SAUSA300_0293 (TIGR01741 family protein), Staphylococcus aureus [A0A0H2XHM6]

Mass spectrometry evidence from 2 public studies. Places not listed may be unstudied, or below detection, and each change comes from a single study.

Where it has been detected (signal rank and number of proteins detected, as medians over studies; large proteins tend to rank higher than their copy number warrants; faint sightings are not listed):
- cultured cells	rank 1000 of 1700 (2 studies, 790 to 1200)

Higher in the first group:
- 6 h vs 3 h of growth — cells of Staphylococcus aureus USA300 LAC grown in TSB — 1.6× (n=4)
- 16 h vs 3 h of growth — secreted proteins from Staphylococcus aureus USA300 LAC cultures grown in TSB — 3.5× (n=4)